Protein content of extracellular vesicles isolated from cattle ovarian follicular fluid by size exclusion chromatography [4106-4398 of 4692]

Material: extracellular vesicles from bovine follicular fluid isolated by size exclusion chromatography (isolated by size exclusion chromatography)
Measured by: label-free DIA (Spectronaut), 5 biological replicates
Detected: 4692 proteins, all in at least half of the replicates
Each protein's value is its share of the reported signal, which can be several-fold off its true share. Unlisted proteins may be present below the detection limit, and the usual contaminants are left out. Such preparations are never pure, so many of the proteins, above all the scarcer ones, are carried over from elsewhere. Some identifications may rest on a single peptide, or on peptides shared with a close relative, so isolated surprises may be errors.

Rank	Gene	Name	Share (ppm)
4106	GMFB	Glia maturation factor	14
4107	GALE	UDP-N-acetylglucosamine 4-epimerase	14
4108	PLEKHA5	Pleckstrin homology domain containing A5	14
4109	HEPH	Hephaestin	14
4110	RNF214	Ring finger protein 214	14
4111	LRCH4	Leucine rich repeats and calponin homology domain containing 4	14
4112	CHRD	Chordin	14
4113	GABARAP	GABA type A receptor-associated protein	14
4114	WDR6	WD repeat domain 6	14
4115	TJP1	Tight junction protein 1	14
4116	LRP4	LDL receptor related protein 4	14
4117	SPATS2	Spermatogenesis associated serine rich 2	14
4118	EP400	E1A binding protein p400	14
4119	ARHGEF12	Rho guanine nucleotide exchange factor 12	14
4120	PRRC1	Proline rich coiled-coil 1	14
4121	FGD5	FYVE, RhoGEF and PH domain containing 5	14
4122	MED11	Mediator of RNA polymerase II transcription subunit 11	14
4123	ARHGAP35	Rho GTPase activating protein 35	14
4124	FCHO2	FCH and mu domain containing endocytic adaptor 2	14
4125	NFKB1	Nuclear factor NF-kappa-B p105 subunit	14
4126	MAP4K5	Mitogen-activated protein kinase kinase kinase kinase 5	14
4127	THG1L	Probable tRNA(His) guanylyltransferase	14
4128	TACC1	Transforming acidic coiled-coil containing protein 1	14
4129	LMF2	Lipase maturation factor	14
4130	CDKL4	SOS Ras/Rac guanine nucleotide exchange factor 1	14
4131	SLC39A9	Zinc transporter ZIP9	14
4132	SLIT2	Slit guidance ligand 2	13
4133	DDX25	RNA helicase	13
4134	TCF25	Transcription factor 25	13
4135	DUSP23	Dual specificity phosphatase 23	13
4136	GDPGP1	GDP-D-glucose phosphorylase 1	13
4137	TIMP2	TIMP metallopeptidase inhibitor 2	13
4138	CIAO2B	Cytosolic iron-sulfur assembly component 2B	13
4139	CLCN3	Chloride channel protein	13
4140	AUP1	AUP1 lipid droplet regulating VLDL assembly factor	13
4141	SMOC1	SPARC related modular calcium binding 1	13
4142	ZC3HC1	Zinc finger C3HC-type containing 1	13
4143	DKK3	Dickkopf WNT signaling pathway inhibitor 3	13
4144	ADCY6	Adenylate cyclase type 6	13
4145	WDR41	WD repeat domain 41	13
4146	CHEK2	Checkpoint kinase 2	13
4147	SLC26A6	Solute carrier family 26 member 6	13
4148	ST6GALNAC6	ST6 N-acetylgalactosaminide alpha-2,6-sialyltransferase 6	13
4149	A0A4W2IFM5	MAP7 domain containing 3	13
4150	RBM7	RNA binding motif protein 7	13
4151	ADAMTS1	ADAM metallopeptidase with thrombospondin type 1 motif 1	13
4152	TJP2	Tight junction protein 2	13
4153	BTAF1	B-TFIID TATA-box binding protein associated factor 1	13
4154	DPH1	2-(3-amino-3-carboxypropyl)histidine synthase subunit 1	13
4155	SIN3A	SIN3 transcription regulator family member A	13
4156	MOSPD2	Motile sperm domain containing 2	13
4157	APIP	Methylthioribulose-1-phosphate dehydratase	13
4158	NPM3	Nucleophosmin/nucleoplasmin 3	13
4159	NHLRC3	NHL repeat containing 3	13
4160	AAMDC	Adipogenesis associated Mth938 domain containing	13
4161	MTMR10	Myotubularin related protein 10	13
4162	AAR2	Protein AAR2 homolog	13
4163	TBC1D8B	TBC1 domain family member 8B	13
4164	RFTN1	Raftlin, lipid raft linker 1	13
4165	CPT1A	carnitine O-palmitoyltransferase	13
4166	GTF2F1	Transcription initiation factor IIF subunit alpha	13
4167	ACAP2	Arf-GAP with coiled-coil, ANK repeat and PH domain-containing protein	13
4168	IFT74	Intraflagellar transport 74	13
4169	ERI1	Exoribonuclease 1	13
4170	NOTCH3	Notch receptor 3	13
4171	TBC1D23	TBC1 domain family member 23	13
4172	TRIM24	Tripartite motif containing 24	13
4173	CDK6	Cyclin dependent kinase 6	13
4174	RIPK2	Receptor-interacting serine/threonine-protein kinase 2	13
4175	PSMG4	Proteasome assembly chaperone 4	13
4176	APEH	Acylamino-acid-releasing enzyme	13
4177	LOC113893324	Translation machinery-associated protein 7	13
4178	FKBP8	peptidylprolyl isomerase	13
4179	CCDC88A	Coiled-coil domain containing 88A	13
4180	WIZ	WIZ zinc finger	13
4181	VPS37A	VPS37A subunit of ESCRT-I	13
4182	PAFAH1B2	Platelet activating factor acetylhydrolase 1b catalytic subunit 2	13
4183	PLCD3	Phosphoinositide phospholipase C	13
4184	TMEM205	Transmembrane protein 205	13
4185	CSRP3	Cysteine and glycine rich protein 3	13
4186	MCRIP1	MAPK regulated corepressor interacting protein 1	13
4187	AGAP1	ArfGAP with GTPase domain, ankyrin repeat and PH domain 1	13
4188	VPS41	Vacuolar protein sorting-associated protein 41 homolog	13
4189	KLHL5	Kelch like family member 5	13
4190	NADSYN1	Glutamine-dependent NAD(+) synthetase	13
4191	CARTPT	Cocaine- and amphetamine-regulated transcript protein	13
4192	TOR1AIP2	Torsin-1A-interacting protein 2-like	13
4193	KPNA3	Importin subunit alpha	13
4194	ZMYM2	Zinc finger MYM-type containing 2	13
4195	HMGN3	High mobility group nucleosomal binding domain 3	13
4196	PARP2	Poly [ADP-ribose] polymerase	13
4197	MLST8	Target of rapamycin complex subunit LST8	12
4198	FOXO1	Forkhead box protein O1	12
4199	OAF	Out at first protein homolog	12
4200	NDC80	Kinetochore protein NDC80	12
4201	ISLR	Immunoglobulin superfamily containing leucine rich repeat	12
4202	REPS2	RALBP1 associated Eps domain containing 2	12
4203	SRA1	Steroid receptor RNA activator 1	12
4204	ANKMY2	Ankyrin repeat and MYND domain containing 2	12
4205	KIFBP	KIF-binding protein	12
4206	KIF3A	Septin	12
4207	DCTN6	Dynactin subunit 6	12
4208	FAM114A2	Family with sequence similarity 114 member A2	12
4209	OSBPL9	Oxysterol-binding protein	12
4210	NUFIP2	Nuclear FMR1 interacting protein 2	12
4211	PPP1R12A	Protein phosphatase 1 regulatory subunit	12
4212	CHPF2	Hexosyltransferase	12
4213	SMG9	Nonsense-mediated mRNA decay factor SMG9	12
4214	LEMD3	LEM domain containing 3	12
4215	PLCB3	1-phosphatidylinositol 4,5-bisphosphate phosphodiesterase	12
4216	GFPT2	glutamine--fructose-6-phosphate transaminase (isomerizing)	12
4217	FIG4	FIG4 phosphoinositide 5-phosphatase	12
4218	RRP1B	Ribosomal RNA processing 1B	12
4219	NDNF	Protein NDNF	12
4220	PTPN12	Tyrosine-protein phosphatase non-receptor type 12	12
4221	JPT2	Jupiter microtubule associated homolog 2	12
4222	PRKD3	Serine/threonine-protein kinase	12
4223	TPPP3	Tubulin polymerization promoting protein family member 3	12
4224	PHAF1	Chromosome 18 C16orf70 homolog	12
4225	CDH6	Cadherin 6	12
4226	GGPS1	Geranylgeranyl diphosphate synthase 1	12
4227	CPS1	Carbamoyl-phosphate synthase 1	12
4228	ENAH	ENAH actin regulator	12
4229	EIF3J	Eukaryotic translation initiation factor 3 subunit J	12
4230	MEX3B	Mex-3 RNA binding family member B	12
4231	IGF2	Insulin-like growth factor II	12
4232	CTBP2	C-terminal binding protein 2	12
4233	CCNK	Cyclin K	12
4234	POLD2	DNA polymerase delta subunit 2	12
4235	TRAPPC10	Trafficking protein particle complex 10	12
4236	HIF1AN	Hypoxia inducible factor 1 subunit alpha inhibitor	12
4237	RAB28	RAB28, member RAS oncogene family	12
4238	PYGM	Alpha-1,4 glucan phosphorylase	12
4239	STK24	Serine/threonine kinase 24	12
4240	TAOK2	TAO kinase 2	12
4241	ARHGEF6	Rac/Cdc42 guanine nucleotide exchange factor 6	12
4242	TCOF1	Treacle ribosome biogenesis factor 1	12
4243	UBL5	Ubiquitin-like protein 5	12
4244	TRIM21	RING-type E3 ubiquitin transferase	12
4245	WDR7	WD repeat domain 7	12
4246	DSN1	DSN1 component of MIS12 kinetochore complex	12
4247	ANAPC5	Anaphase-promoting complex subunit 5	12
4248	CALCOCO1	Calcium binding and coiled-coil domain 1	12
4249	SNX29	Sorting nexin 29	12
4250	F12	Coagulation factor XII	12
4251	POMK	Protein O-mannose kinase	12
4252	XDH	Xanthine dehydrogenase/oxidase	12
4253	XIAP	X-linked inhibitor of apoptosis	12
4254	PHF14	PHD finger protein 14	12
4255	TBC1D24	TBC1 domain family member 24	12
4256	GPM6B	Glycoprotein M6B	12
4257	OTUD4	ubiquitinyl hydrolase 1	12
4258	LOC113885060	Ubiquitin-conjugating enzyme E2 E2	12
4259	OSBPL10	Oxysterol-binding protein	12
4260	DYNC2LI1	Cytoplasmic dynein 2 light intermediate chain 1	12
4261	SEPTIN5	Septin	12
4262	CWC27	CWC27 spliceosome associated cyclophilin	12
4263	RAMP2	Vacuolar protein-sorting-associated protein 25	12
4264	TJAP1	Tight junction associated protein 1	12
4265	KIF13A	Nucleoporin 153	12
4266	GRN	Granulin precursor	12
4267	CDK19	Cyclin dependent kinase 19	11
4268	RAB22A	RAB22A, member RAS oncogene family	11
4269	IAH1	Isoamyl acetate-hydrolyzing esterase 1 homolog	11
4270	SFRP1	Secreted frizzled related protein 1	11
4271	THSD7A	Thrombospondin type 1 domain containing 7A	11
4272	TRIM27	RING-type E3 ubiquitin transferase	11
4273	ARPP19	cAMP regulated phosphoprotein 19	11
4274	CLCN6	Chloride channel protein	11
4275	BRD4	Bromodomain containing 4	11
4276	PRKAR1A	Protein kinase cAMP-dependent type I regulatory subunit alpha	11
4277	CXCL12	Stromal cell-derived factor 1	11
4278	ASDURF	ASNSD1 upstream reading frame	11
4279	FRMD8	FERM domain containing 8	11
4280	UBE2S	Ubiquitin conjugating enzyme E2 S	11
4281	RIF1	Replication timing regulatory factor 1	11
4282	DCP1A	5'-(N(7)-methylguanosine 5'-triphospho)-[mRNA] hydrolase	11
4283	CELSR2	Cadherin EGF LAG seven-pass G-type receptor 2	11
4284	RGL2	Ral guanine nucleotide dissociation stimulator like 2	11
4285	MADD	MAP kinase-activating death domain protein	11
4286	PCYT2	ethanolamine-phosphate cytidylyltransferase	11
4287	EEA1	Early endosome antigen 1	11
4288	LOC113876516	Galectin	11
4289	PLRG1	Pleiotropic regulator 1	11
4290	MBNL1	Muscleblind like splicing regulator 1	11
4291	ADI1	Acireductone dioxygenase	11
4292	SLC4A1	Anion exchange protein	11
4293	ANKRD50	Ankyrin repeat domain 50	11
4294	PTPRG	protein-tyrosine-phosphatase	11
4295	RIMKLA	N-acetylaspartylglutamate synthase	11
4296	SYMPK	Symplekin	11
4297	MFAP4	Microfibril associated protein 4	11
4298	PPCS	Phosphopantothenoylcysteine synthetase	11
4299	TEX30	Testis expressed 30	11
4300	IRF2BP2	Interferon regulatory factor 2 binding protein 2	11
4301	FNTB	Protein farnesyltransferase subunit beta	11
4302	PDHX	Dihydrolipoamide acetyltransferase component of pyruvate dehydrogenase complex	11
4303	AMZ2	Archaelysin family metallopeptidase 2	11
4304	DLG3	Discs large MAGUK scaffold protein 3	11
4305	PPP6R1	Protein phosphatase 6 regulatory subunit 1	11
4306	DNAJC17	DnaJ heat shock protein family (Hsp40) member C17	11
4307	TLN2	Talin 2	11
4308	COL4A4	Insulin receptor substrate 1	11
4309	TRIM32	RING-type E3 ubiquitin transferase	11
4310	THUMPD1	THUMP domain containing 1	11
4311	IGBP1	Immunoglobulin binding protein 1	11
4312	SYNJ1	phosphoinositide 5-phosphatase	11
4313	RBBP5	RB binding protein 5, histone lysine methyltransferase complex subunit	11
4314	ZC2HC1A	Zinc finger C2HC-type containing 1A	11
4315	ZNF598	RING-type E3 ubiquitin transferase	11
4316	PUS7	Pseudouridine synthase 7	11
4317	USP11	Ubiquitin carboxyl-terminal hydrolase	11
4318	MPO	Myeloperoxidase	11
4319	CTTNBP2NL	CTTNBP2 N-terminal like	11
4320	MDC1	Mediator of DNA damage checkpoint 1	11
4321	SNRPC	U1 small nuclear ribonucleoprotein C	11
4322	TRIM3	RING-type E3 ubiquitin transferase	11
4323	TAF6	TATA-box binding protein associated factor 6	11
4324	ITPKB	Kinase	10
4325	TMOD3	Tropomodulin 3	10
4326	GHDC	GH3 domain containing	10
4327	DMD	Dystrophin	10
4328	RAPH1	Ras association (RalGDS/AF-6) and pleckstrin homology domains 1	10
4329	NLGN1	Neuroligin 1	10
4330	FAM210B	Family with sequence similarity 210 member B	10
4331	PPIG	Peptidylprolyl isomerase G	10
4332	DDX49	RNA helicase	10
4333	LRWD1	Leucine-rich repeat and WD repeat-containing protein 1	10
4334	LTBP4	Latent transforming growth factor beta binding protein 4	10
4335	PIK3CA	phosphatidylinositol-4,5-bisphosphate 3-kinase	10
4336	GTF3C2	General transcription factor IIIC subunit 2	10
4337	ARHGEF18	Rho/Rac guanine nucleotide exchange factor 18	10
4338	CPSF3	Cleavage and polyadenylation specific factor 3	10
4339	ARIH2	RBR-type E3 ubiquitin transferase	10
4340	PLIN3	Perilipin	10
4341	CDC123	Cell division cycle protein 123 homolog	10
4342	TES	Testin	10
4343	ARFGAP1	ADP ribosylation factor GTPase activating protein 1	10
4344	DCBLD2	Discoidin, CUB and LCCL domain containing 2	10
4345	BOD1L1	Biorientation of chromosomes in cell division 1 like 1	10
4346	ITGA9	Integrin subunit alpha 9	10
4347	ZSCAN21	Zinc finger and SCAN domain containing 21	10
4348	SEPSECS	O-phosphoseryl-tRNA(Sec) selenium transferase	10
4349	NOC2L	Nucleolar complex protein 2 homolog	10
4350	UMAD1	UBAP1-MVB12-associated (UMA) domain containing 1	10
4351	OPTN	Optineurin	10
4352	PDZD2	PDZ domain containing 2	10
4353	UFSP2	UFM1 specific peptidase 2	10
4354	SNAP47	Synaptosomal-associated protein 47	10
4355	PCIF1	PDX1 C-terminal inhibiting factor 1	10
4356	PES1	Pescadillo homolog	10
4357	NUDT12	NAD-capped RNA hydrolase NUDT12	10
4358	DHX32	DEAH-box helicase 32 (putative)	10
4359	ZC3H14	Zinc finger CCCH domain-containing protein 14	10
4360	FANCB	FA complementation group B	10
4361	SERPINE1	Serpin family E member 1	10
4362	TRAPPC13	Trafficking protein particle complex subunit 13	10
4363	LOC113895237	Protocadherin gamma-C4	10
4364	NUF2	NUF2 component of NDC80 kinetochore complex	9.9
4365	UPK1B	Tetraspanin	9.9
4366	MARF1	Meiosis regulator and mRNA stability factor 1	9.9
4367	SH3BP5L	SH3 domain-binding protein 5	9.9
4368	PIK3C2B	Phosphatidylinositol-4-phosphate 3-kinase catalytic subunit type 2 beta	9.9
4369	LOC113897657	DnaJ homolog subfamily C member 25	9.9
4370	TEPSIN	TEPSIN adaptor related protein complex 4 accessory protein	9.9
4371	MARK3	non-specific serine/threonine protein kinase	9.8
4372	PDE5A	Phosphodiesterase	9.8
4373	PLEKHD1	Pleckstrin homology and coiled-coil domain containing D1	9.8
4374	CCL25	C-C motif chemokine ligand 25	9.8
4375	RAB29	Nuclear casein kinase and cyclin dependent kinase substrate 1	9.8
4376	RAD51B	RAD51 paralog B	9.8
4377	UBE2J1	Ubiquitin conjugating enzyme E2 J1	9.8
4378	UTP15	U3 small nucleolar RNA-associated protein 15 homolog	9.8
4379	PRKCE	Protein kinase C epsilon type	9.8
4380	GLMN	Glomulin, FKBP associated protein	9.7
4381	MAP3K7	Mitogen-activated protein kinase kinase kinase 7	9.7
4382	LMBRD2	LMBR1 domain containing 2	9.7
4383	TXLNA	Taxilin alpha	9.7
4384	LOC113877099	Signal transducer and activator of transcription	9.7
4385	CRACD	Capping protein inhibiting regulator of actin dynamics	9.6
4386	PPP1R12B	Protein phosphatase 1 regulatory subunit 12B	9.6
4387	SPTLC1	Serine palmitoyltransferase long chain base subunit 1	9.6
4388	PDGFRL	Platelet-derived growth factor receptor-like protein	9.6
4389	SPINDOC	Spindlin interactor and repressor of chromatin binding	9.6
4390	PARG	poly(ADP-ribose) glycohydrolase	9.6
4391	LOC113881268	Serpin B6	9.6
4392	RBM4B	RNA-binding protein 4B	9.6
4393	NCOA7	Nuclear receptor coactivator 7	9.6
4394	JADE3	Jade family PHD finger 3	9.5
4395	DIDO1	Death inducer-obliterator 1	9.5
4396	GALNT16	Polypeptide N-acetylgalactosaminyltransferase	9.4
4397	LOC113879739	Ras-related protein Rap-2c-like	9.4
4398	SPAG9	Sperm associated antigen 9	9.4